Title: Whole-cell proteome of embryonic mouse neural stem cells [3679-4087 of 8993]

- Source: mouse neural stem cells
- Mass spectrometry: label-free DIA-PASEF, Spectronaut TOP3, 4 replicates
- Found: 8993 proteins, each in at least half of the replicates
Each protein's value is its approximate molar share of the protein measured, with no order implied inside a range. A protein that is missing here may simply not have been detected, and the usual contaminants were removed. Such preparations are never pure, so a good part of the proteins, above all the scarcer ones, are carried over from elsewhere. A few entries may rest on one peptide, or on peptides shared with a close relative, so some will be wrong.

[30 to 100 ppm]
- Abcd2 (ATP-binding cassette sub-family D member 2)
- Abhd12 (Lysophosphatidylserine lipase ABHD12)
- Abhd6 (Monoacylglycerol lipase ABHD6)
- Abr (Active breakpoint cluster region-related protein)
- Acp2 (Lysosomal acid phosphatase)
- Acsl4 (Long-chain-fatty-acid--CoA ligase 4)
- Adar (Double-stranded RNA-specific adenosine deaminase)
- Aebp2 (Zinc finger protein AEBP2)
- Afap1 (Actin filament-associated protein 1)
- Aff4 (AF4/FMR2 family member 4)
- Akt1 (RAC-alpha serine/threonine-protein kinase)
- Aldh3a2 (Aldehyde dehydrogenase family 3 member A2)
- Alg10b (Dol-P-Glc:Glc(2)Man(9)GlcNAc(2)-PP-Dol alpha-1,2-glucosyltransferase)
- Alg5 (Dolichyl-phosphate beta-glucosyltransferase)
- Alkbh6 (Probable RNA/DNA demethylase ALKBH6)
- Ankrd13a (Ankyrin repeat domain-containing protein 13A)
- Ankrd46 (Ankyrin repeat domain-containing protein 46)
- Apaf1 (Apoptotic protease-activating factor 1)
- Aph1a (Gamma-secretase subunit APH-1A)
- Apip (Methylthioribulose-1-phosphate dehydratase)
- App (Amyloid-beta precursor protein)
- Arfip2 (Arfaptin-2)
- Arhgap12 (Rho GTPase-activating protein 12)
- Arhgap28 (Rho GTPase-activating protein 28)
- Arhgef12 (Rho guanine nucleotide exchange factor 12)
- Arid2 (AT-rich interactive domain-containing protein 2)
- Arl15 (ADP-ribosylation factor-like protein 15)
- Arl6ip4 (ADP-ribosylation factor-like protein 6-interacting protein 4)
- Arl6ip6 (ADP-ribosylation factor-like protein 6-interacting protein 6)
- Asb15 (Ankyrin repeat and SOCS box protein 15)
- Ascc1 (Activating signal cointegrator 1 complex subunit 1)
- Ascc2 (Activating signal cointegrator 1 complex subunit 2)
- Ascc3 (Activating signal cointegrator 1 complex subunit 3)
- Atp1b1 (Sodium/potassium-transporting ATPase subunit beta-1)
- Atxn7l3b (Ataxin-7-like protein 3B)
- Baz1a (Bromodomain adjacent to zinc finger domain protein 1A)
- Bcar1 (Breast cancer anti-estrogen resistance protein 1)
- Bles03 (UPF0696 protein C11orf68 homolog)
- Brcc3 (Lys-63-specific deubiquitinase BRCC36)
- Brms1l (Breast cancer metastasis-suppressor 1-like protein)
- Cachd1 (VWFA and cache domain-containing protein 1)
- Camsap3 (Calmodulin-regulated spectrin-associated protein 3)
- Cbr4 (3-oxoacyl-[acyl-carrier-protein] reductase)
- Ccdc102a (Coiled-coil domain-containing protein 102A)
- Ccdc112 (Coiled-coil domain-containing protein 112)
- Ccdc137 (Coiled-coil domain-containing protein 137)
- Ccdc86 (Coiled-coil domain-containing protein 86)
- Ccdc88c (Protein Daple)
- Ccdc90b (Coiled-coil domain-containing protein 90B, mitochondrial)
- Ccnd3 (G1/S-specific cyclin-D3)
- Ccnh (Cyclin-H)
- Cd7 (T-cell antigen CD7)
- Cdc45 (Cell division control protein 45 homolog)
- Cdon (Cell adhesion molecule-related/down-regulated by oncogenes)
- Celsr1 (Cadherin EGF LAG seven-pass G-type receptor 1)
- Cenpe (Centromere-associated protein E)
- Cert1 (Ceramide transfer protein)
- Chd1 (Chromodomain-helicase-DNA-binding protein 1)
- Chek2 (Serine/threonine-protein kinase Chk2)
- Ckap2l (Cytoskeleton-associated protein 2-like)
- Clk3 (Dual specificity protein kinase CLK3)
- Cnnm3 (Metal transporter CNNM3)
- Cnpy3 (Protein canopy homolog 3)
- Cnrip1 (CB1 cannabinoid receptor-interacting protein 1)
- Cntn2 (Contactin-2)
- Commd1 (COMM domain-containing protein 1)
- Commd9 (COMM domain-containing protein 9)
- Cox6a1 (Cytochrome c oxidase subunit 6A1, mitochondrial)
- Cpne2 (Copine-2)
- Cpsf4 (Cleavage and polyadenylation specificity factor subunit 4)
- Crb2 (Protein crumbs homolog 2)
- Crbn (Protein cereblon)
- Crot (Peroxisomal carnitine O-octanoyltransferase)
- Cst3 (Cystatin-C)
- Ctcf (Transcriptional repressor CTCF)
- Ctdnep1 (CTD nuclear envelope phosphatase 1)
- Ctsa (Lysosomal protective protein)
- Dab2ip (Disabled homolog 2-interacting protein)
- Dapk1 (Death-associated protein kinase 1)
- Ddx11 (ATP-dependent DNA helicase DDX11)
- Ddx31 (ATP-dependent DNA helicase DDX31)
- Dhdh (Trans-1,2-dihydrobenzene-1,2-diol dehydrogenase)
- Dhx8 (ATP-dependent RNA helicase DHX8)
- Dnaaf10 (Dynein axonemal assembly factor 10)
- Dnaaf5 (Dynein axonemal assembly factor 5)
- Dph1 (2-(3-amino-3-carboxypropyl)histidine synthase subunit 1)
- Dph2 (2-(3-amino-3-carboxypropyl)histidine synthase subunit 2)
- Dph7 (Diphthine methyltransferase)
- Dus1l (tRNA-dihydrouridine(16/17) synthase [NAD(P)(+)]-like)
- Eea1 (Early endosome antigen 1)
- Eef1akmt2 (EEF1A lysine methyltransferase 2)
- Efna2 (Ephrin-A2)
- Ehd4 (EH domain-containing protein 4)
- Elof1 (Transcription elongation factor 1 homolog)
- Elovl5 (Very long chain fatty acid elongase 5)
- Emx2 (Homeobox protein EMX2)
- Erc2 (ERC protein 2)
- Ercc1 (DNA excision repair protein ERCC-1)
- Etfdh (Electron transfer flavoprotein-ubiquinone oxidoreductase, mitochondrial)
- Exosc5 (Exosome complex component RRP46)
- Extl2 (Exostosin-like 2)
- Ezh2 (Histone-lysine N-methyltransferase EZH2)
- Faf2 (FAS-associated factor 2)
- Fam210a (Protein FAM210A)
- Fam241b (Protein FAM241B)
- Fat4 (Protocadherin Fat 4)
- Fbxl19 (F-box/LRR-repeat protein 19)
- Fbxo21 (F-box only protein 21)
- Fgfbp3 (Fibroblast growth factor-binding protein 3)
- Fiz1 (Flt3-interacting zinc finger protein 1)
- Fn3krp (Ketosamine-3-kinase)
- Fntb (Protein farnesyltransferase subunit beta)
- Frs2 (Fibroblast growth factor receptor substrate 2)
- Fsip2 (Fibrous sheath-interacting protein 2)
- Fundc2 (FUN14 domain-containing protein 2)
- G6pc3 (Glucose-6-phosphatase 3)
- Galm (Galactose mutarotase)
- Gba1 (Lysosomal acid glucosylceramidase)
- Gemin8 (Gem-associated protein 8)
- Gins1 (DNA replication complex GINS protein PSF1)
- Gla (Alpha-galactosidase A)
- Glmn (Glomulin)
- Gmppa (Mannose-1-phosphate guanylyltransferase regulatory subunit alpha)
- Gmpr2 (GMP reductase 2)
- Golm2 (Protein GOLM2)
- Gpalpp1 (GPALPP motifs-containing protein 1)
- Gprasp3 (G protein-coupled receptor associated sorting protein 3)
- Gprin1 (G protein-regulated inducer of neurite outgrowth 1)
- Gripap1 (GRIP1-associated protein 1)
- Gsn (Gelsolin)
- Hax1 (HCLS1-associated protein X-1)
- Hemgn (Hemogen)
- Hikeshi (Protein Hikeshi)
- Hs2st1 (Heparan sulfate 2-O-sulfotransferase 1)
- Htt (Huntingtin)
- Hycc1 (Hyccin)
- Hypk (Huntingtin-interacting protein K)
- Iap (IgE-binding protein)
- Ice2 (Little elongation complex subunit 2)
- Ifitm2 (Interferon-induced transmembrane protein 2)
- Ift122 (Intraflagellar transport protein 122 homolog)
- Ift140 (Intraflagellar transport protein 140 homolog)
- Ift27 (Intraflagellar transport protein 27 homolog)
- Insr (Insulin receptor)
- Ipo13 (Importin-13)
- Ipo8 (Importin-8)
- Iqcb1 (IQ calmodulin-binding motif-containing protein 1)
- Kat7 (Histone acetyltransferase KAT7)
- Katna1 (Katanin p60 ATPase-containing subunit A1)
- Kdm5c (Lysine-specific demethylase 5C)
- Keap1 (Kelch-like ECH-associated protein 1)
- Kgd4 (Alpha-ketoglutarate dehydrogenase component 4)
- Kif1a (Kinesin-like protein KIF1A)
- Kif1b (Kinesin-like protein KIF1B)
- Kif20a (Kinesin-like protein KIF20A)
- Klhl25 (Kelch-like protein 25)
- Lactb2 (Endoribonuclease LACTB2)
- Lemd2 (LEM domain-containing protein 2)
- Limd1 (LIM domain-containing protein 1)
- Lix1l (LIX1-like protein)
- Lpar1 (Lysophosphatidic acid receptor 1)
- Lpcat3 (Lysophospholipid acyltransferase 5)
- Lrch3 (DISP complex protein LRCH3)
- Lrrc58 (Leucine-rich repeat-containing protein 58)
- Lrriq1 (Leucine-rich repeat- and IQ domain-containing protein 1)
- Lsm7 (U6 snRNA-associated Sm-like protein LSm7)
- Map4k3 (Mitogen-activated protein kinase kinase kinase kinase 3)
- Mapda (N6-Methyl-AMP deaminase)
- Mapk1ip1l (MAPK-interacting and spindle-stabilizing protein-like)
- Mapk8 (Mitogen-activated protein kinase 8)
- Mapkapk2 (MAP kinase-activated protein kinase 2)
- Mapre3 (Microtubule-associated protein RP/EB family member 3)
- Mat1a (S-adenosylmethionine synthase isoform type-1)
- Mavs (Mitochondrial antiviral-signaling protein)
- Maz (Myc-associated zinc finger protein)
- Mcu (Calcium uniporter protein, mitochondrial)
- Med12 (Mediator of RNA polymerase II transcription subunit 12)
- Med25 (Mediator of RNA polymerase II transcription subunit 25)
- Med31 (Mediator of RNA polymerase II transcription subunit 31)
- Megf10 (Multiple epidermal growth factor-like domains protein 10)
- Memo1 (Protein MEMO1)
- Metap1 (Methionine aminopeptidase 1)
- Mettl13 (eEF1A lysine and N-terminal methyltransferase)
- Mettl9 (Protein-L-histidine N-pros-methyltransferase)
- Mia2 (Melanoma inhibitory activity protein 2)
- Mid1 (E3 ubiquitin-protein ligase Midline-1)
- Mios (GATOR2 complex protein MIOS)
- Mipep (Mitochondrial intermediate peptidase)
- Mis12 (Protein MIS12 homolog)
- Mlf2 (Myeloid leukemia factor 2)
- Mlst8 (Target of rapamycin complex subunit LST8)
- Mms22l (Protein MMS22-like)
- Mmut (Methylmalonyl-CoA mutase, mitochondrial)
- Mnat1 (CDK-activating kinase assembly factor MAT1)
- Mospd2 (Motile sperm domain-containing protein 2)
- Mrpl13 (Large ribosomal subunit protein uL13m)
- Mrpl14 (Large ribosomal subunit protein uL14m)
- Mrpl53 (Large ribosomal subunit protein mL53)
- Mrpl57 (Large ribosomal subunit protein mL63)
- Mrps14 (Small ribosomal subunit protein uS14m)
- Mrps2 (Small ribosomal subunit protein uS2m)
- Mrps21 (Small ribosomal subunit protein bS21m)
- Mrrf (Ribosome-recycling factor, mitochondrial)
- Msmo1 (Methylsterol monooxygenase 1)
- Msra (Mitochondrial peptide methionine sulfoxide reductase)
- Mtatp6 (ATP synthase F(0) complex subunit a)
- Mtfr1l (Mitochondrial fission regulator 1-like)
- Mtpn (Myotrophin)
- Mvk (Mevalonate kinase)
- Mxra7 (Matrix-remodeling-associated protein 7)
- Mycbp2 (E3 ubiquitin-protein ligase MYCBP2)
- Myo6 (Unconventional myosin-VI)
- N4bp1 (NEDD4-binding protein 1)
- Naca (Nascent polypeptide-associated complex subunit alpha, muscle-specific form)
- Natd1 (Protein NATD1)
- Nbea (Neurobeachin)
- Ncaph2 (Condensin-2 complex subunit H2)
- Ncor1 (Nuclear receptor corepressor 1)
- Ndufa11 (NADH dehydrogenase [ubiquinone] 1 alpha subcomplex subunit 11)
- Nfix (Nuclear factor 1 X-type)
- Nipbl (Nipped-B-like protein)
- Nit1 (Deaminated glutathione amidase)
- Nkrf (NF-kappa-B-repressing factor)
- Nmnat1 (Nicotinamide/nicotinic acid mononucleotide adenylyltransferase 1)
- Nnat (Neuronatin)
- Nol10 (Nucleolar protein 10)
- Nol12 (Nucleolar protein 12)
- Nptn (Neuroplastin)
- Nradd (Death domain-containing membrane protein NRADD)
- Nsmce2 (E3 SUMO-protein ligase NSE2)
- Nsun5 (28S rRNA (cytosine-C(5))-methyltransferase)
- Ntrk3 (NT-3 growth factor receptor)
- Nuf2 (Kinetochore protein Nuf2)
- Nynrin (Protein NYNRIN)
- Olfml2b (Olfactomedin-like protein 2B)
- Orc4 (Origin recognition complex subunit 4)
- Osbpl11 (Oxysterol-binding protein-related protein 11)
- Ostf1 (Osteoclast-stimulating factor 1)
- Pagr1a (PAXIP1-associated glutamate-rich protein 1A)
- Pak4 (Serine/threonine-protein kinase PAK 4)
- Pank3 (Pantothenate kinase 3)
- Paox (Peroxisomal N(1)-acetyl-spermine/spermidine oxidase)
- Parl (Presenilin-associated rhomboid-like protein, mitochondrial)
- Patl1 (Protein PAT1 homolog 1)
- Pcbp3 (Poly(rC)-binding protein 3)
- Pcdhga4 (Protocadherin gamma-A4)
- Pcgf2 (Polycomb group RING finger protein 2)
- Pctp (Phosphatidylcholine transfer protein)
- Pecr (Peroxisomal trans-2-enoyl-CoA reductase)
- Pf4 (Platelet factor 4)
- Phf10 (PHD finger protein 10)
- Phrf1 (PHD and RING finger domain-containing protein 1)
- Pigh (Phosphatidylinositol N-acetylglucosaminyltransferase subunit H)
- Pik3c3 (Phosphatidylinositol 3-kinase catalytic subunit type 3)
- Pja1 (E3 ubiquitin-protein ligase Praja-1)
- Plaat3 (Phospholipase A and acyltransferase 3)
- Pld3 (5'-3' exonuclease PLD3)
- Plod3 (Multifunctional procollagen lysine hydroxylase and glycosyltransferase LH3)
- Pls1 (Plastin-1)
- Plxna2 (Plexin-A2)
- Pofut1 (GDP-fucose protein O-fucosyltransferase 1)
- Pofut2 (GDP-fucose protein O-fucosyltransferase 2)
- Polr2k (DNA-directed RNA polymerases I, II, and III subunit RPABC4)
- Ppfia3 (Liprin-alpha-3)
- Ppox (Protoporphyrinogen oxidase)
- Ppp3cb (Serine/threonine-protein phosphatase 2B catalytic subunit beta isoform)
- Prkacb (cAMP-dependent protein kinase catalytic subunit beta)
- Prpf39 (Pre-mRNA-processing factor 39)
- Prr3 (Proline-rich protein 3)
- Psmd10 (26S proteasome non-ATPase regulatory subunit 10)
- Ptov1 (Prostate tumor-overexpressed gene 1 protein homolog)
- Ptpra (Receptor-type tyrosine-protein phosphatase alpha)
- Ptprg (Receptor-type tyrosine-protein phosphatase gamma)
- Q8C5K5 (Uncharacterized protein CXorf38 homolog)
- Q91V76 (Ester hydrolase C11orf54 homolog)
- Q9CQ90 (Uncharacterized protein C9orf85 homolog)
- Q9CWU4 (UPF0690 protein C1orf52 homolog)
- Qrsl1 (Glutamyl-tRNA(Gln) amidotransferase subunit A, mitochondrial)
- Qtrt2 (Queuine tRNA-ribosyltransferase accessory subunit 2)
- Rabac1 (Prenylated Rab acceptor protein 1)
- Rabggta (Geranylgeranyl transferase type-2 subunit alpha)
- Rabif (Guanine nucleotide exchange factor MSS4)
- Rabl3 (Rab-like protein 3)
- Rad54l2 (Helicase ARIP4)
- Rassf2 (Ras association domain-containing protein 2)
- Rbm15b (Putative RNA-binding protein 15B)
- Rbm28 (RNA-binding protein 28)
- Reep1 (Receptor expression-enhancing protein 1)
- Rgma (Repulsive guidance molecule A)
- Rnd3 (Rho-related GTP-binding protein RhoE)
- Rnf121 (E3 ubiquitin ligase Rnf121)
- Rpia (Ribose-5-phosphate isomerase)
- Rprd2 (Regulation of nuclear pre-mRNA domain-containing protein 2)
- Rps6ka1 (Ribosomal protein S6 kinase alpha-1)
- Rrn3 (RNA polymerase I-specific transcription initiation factor RRN3)
- Sars2 (Serine--tRNA ligase, mitochondrial)
- Sbf1 (Myotubularin-related protein 5)
- Sdc1 (Syndecan-1)
- Sec61a2 (Protein transport protein Sec61 subunit alpha isoform 2)
- Sel1l (Protein sel-1 homolog 1)
- Selenof (Selenoprotein F)
- Selenoi (Ethanolaminephosphotransferase 1)
- Setd6 (N-lysine methyltransferase SETD6)
- Sfxn3 (Sideroflexin-3)
- Sh3pxd2a (SH3 and PX domain-containing protein 2A)
- Shisa2 (Protein shisa-2 homolog)
- Sirt5 (NAD-dependent protein deacylase sirtuin-5, mitochondrial)
- Siva1 (Apoptosis regulatory protein Siva)
- Slain2 (SLAIN motif-containing protein 2)
- Slc25a24 (Mitochondrial adenyl nucleotide antiporter SLC25A24)
- Slc6a1 (Sodium- and chloride-dependent GABA transporter 1)
- Slc7a1 (High affinity cationic amino acid transporter 1)
- Slfn9 (Schlafen family member 9)
- Smco4 (Single-pass membrane and coiled-coil domain-containing protein 4)
- Smg7 (Nonsense-mediated mRNA decay factor SMG7)
- Smg8 (Nonsense-mediated mRNA decay factor SMG8)
- Soat1 (Sterol O-acyltransferase 1)
- Sorbs1 (Sorbin and SH3 domain-containing protein 1)
- Sorbs3 (Vinexin)
- Sorl1 (Sortilin-related receptor)
- Sox6 (Transcription factor SOX-6)
- Sp2 (Transcription factor Sp2)
- Spag9 (C-Jun-amino-terminal kinase-interacting protein 4)
- Spin1 (Spindlin-1)
- Srebf2 (Sterol regulatory element-binding protein 2)
- Ssna1 (Microtubule nucleation factor SSNA1)
- Stat1 (Signal transducer and activator of transcription 1)
- Stx5 (Syntaxin-5)
- Stx8 (Syntaxin-8)
- Sumf2 (Inactive C-alpha-formylglycine-generating enzyme 2)
- Supt7l (STAGA complex 65 subunit gamma)
- Surf2 (Surfeit locus protein 2)
- Syf2 (Pre-mRNA-splicing factor SYF2)
- Synj2bp (Synaptojanin-2-binding protein)
- Sypl1 (Synaptophysin-like protein 1)
- Tada1 (Transcriptional adapter 1)
- Taf2 (Transcription initiation factor TFIID subunit 2)
- Taf6l (TAF6-like RNA polymerase II p300/CBP-associated factor-associated factor 65 kDa subunit 6L)
- Taf9 (Transcription initiation factor TFIID subunit 9)
- Tapt1 (Transmembrane anterior posterior transformation protein 1)
- Tarbp2 (RISC-loading complex subunit TARBP2)
- Tatdn1 (Deoxyribonuclease TATDN1)
- Tbc1d13 (TBC1 domain family member 13)
- Tbc1d5 (TBC1 domain family member 5)
- Tbce (Tubulin-specific chaperone E)
- Tfdp1 (Transcription factor Dp-1)
- Tgfbr1 (TGF-beta receptor type-1)
- Thap11 (THAP domain-containing protein 11)
- Thoc5 (THO complex subunit 5 homolog)
- Thoc6 (THO complex subunit 6 homolog)
- Tmed1 (Transmembrane emp24 domain-containing protein 1)
- Tmem209 (Transmembrane protein 209)
- Tmem214 (Transmembrane protein 214)
- Tmem9 (Proton-transporting V-type ATPase complex assembly regulator TMEM9)
- Tnik (Traf2 and NCK-interacting protein kinase)
- Tnpo2 (Transportin-2)
- Toe1 (Target of EGR1 protein 1)
- Tollip (Toll-interacting protein)
- Tp53bp2 (Apoptosis-stimulating of p53 protein 2)
- Tpd52 (Tumor protein D52)
- Tpmt (Thiopurine S-methyltransferase)
- Trafd1 (TRAF-type zinc finger domain-containing protein 1)
- Trappc11 (Trafficking protein particle complex subunit 11)
- Trappc5 (Trafficking protein particle complex subunit 5)
- Trio (Triple functional domain protein)
- Trip10 (Cdc42-interacting protein 4)
- Trmt1 (tRNA (guanine(26)-N(2))-dimethyltransferase)
- Trmt10a (tRNA methyltransferase 10 homolog A)
- Trmt6 (tRNA (adenine(58)-N(1))-methyltransferase non-catalytic subunit TRM6)
- Tsen15 (tRNA-splicing endonuclease subunit Sen15)
- Tsfm (Elongation factor Ts, mitochondrial)
- Tspoap1 (Peripheral-type benzodiazepine receptor-associated protein 1)
- Tssc4 (U5 small nuclear ribonucleoprotein TSSC4)
- Tuba3a (Tubulin alpha-3 chain)
- Tubb6 (Tubulin beta-6 chain)
- Txnip (Thioredoxin-interacting protein)
- Ube2t (Ubiquitin-conjugating enzyme E2 T)
- Ube2v2 (Ubiquitin-conjugating enzyme E2 variant 2)
- Ubp1 (Upstream-binding protein 1)
- Ubr3 (E3 ubiquitin-protein ligase UBR3)
- Ubr5 (E3 ubiquitin-protein ligase UBR5)
- Ubxn6 (UBX domain-containing protein 6)
- Ugp2 (UTP--glucose-1-phosphate uridylyltransferase)
- Urb1 (Nucleolar pre-ribosomal-associated protein 1)
- Uri1 (Unconventional prefoldin RPB5 interactor)
- Use1 (Vesicle transport protein USE1)
- Usp34 (Ubiquitin carboxyl-terminal hydrolase 34)
- Uxt (Protein UXT)
- Vash1 (Tubulinyl-Tyr carboxypeptidase 1)
- Vps35l (VPS35 endosomal protein-sorting factor-like)
- Vps53 (Vacuolar protein sorting-associated protein 53 homolog)
- Washc4 (WASH complex subunit 4)
- Wdr11 (WD repeat-containing protein 11)
- Wdr3 (WD repeat-containing protein 3)
- Wdr54 (WD repeat-containing protein 54)
- Wdr7 (WD repeat-containing protein 7)
- Wdr74 (WD repeat-containing protein 74)
- Wdr75 (WD repeat-containing protein 75)
- Wee1 (Wee1-like protein kinase)
- Wls (Protein wntless homolog)
- Wnt8b (Protein Wnt-8b)
- Wrap53 (Telomerase Cajal body protein 1)
- Xrcc4 (DNA repair protein XRCC4)
- Yipf3 (Protein YIPF3)
- Ythdc1 (YTH domain-containing protein 1)
- Ythdc2 (3'-5' RNA helicase YTHDC2)
- Zcchc10 (Zinc finger CCHC domain-containing protein 10)
- Zgpat (Zinc finger CCCH-type with G patch domain-containing protein)
- Zwint (Outer kinetochore KNL1 complex subunit ZWINT)